== Staphylococcus aureus SAOUHSC_00989 – Aminotransferase [Q2FZL1] ==

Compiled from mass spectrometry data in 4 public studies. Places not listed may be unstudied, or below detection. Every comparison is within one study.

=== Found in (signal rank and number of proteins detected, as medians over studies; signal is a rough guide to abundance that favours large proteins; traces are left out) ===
cultured cells | no. 870 of 1400 (3 studies, 820 to 1200)

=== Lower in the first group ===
Staphylococcus aureus USA300 JE2 strains grown in Mueller-Hinton broth; monensin-resistant mutant 2 vs susceptible parent strain: 2.1x (n=2)
Staphylococcus aureus USA300 JE2 strains grown in Mueller-Hinton broth; monensin-resistant mutant 3 vs susceptible parent strain: 1.7x (n=2)
Staphylococcus aureus USA300 JE2 strains grown in Mueller-Hinton broth; monensin-resistant mutant 4 vs susceptible parent strain: 2.4x (n=2)